TG O-16:0_16:0_18:1

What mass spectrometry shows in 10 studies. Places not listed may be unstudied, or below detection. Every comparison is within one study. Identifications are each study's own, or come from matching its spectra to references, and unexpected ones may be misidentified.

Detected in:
- liver (Mus musculus) [3 studies]
- right ventricle (Ovis aries) [2 studies]
- HEK293 cells (Homo sapiens) [1 study]
- bone (Homo sapiens) [1 study]
- A375 cells (Homo sapiens) [1 study]
- MIA PaCa-2 cells (Homo sapiens) [1 study]
- testis (Mus musculus) [1 study]
- white adipose tissue (Mus musculus) [1 study]
- blood plasma (Mus musculus) [1 study]
- liver tumor (Mus musculus) [1 study]
- pancreatic tumor cancer cells (Mus musculus) [1 study]
- brain (Mus musculus) [1 study]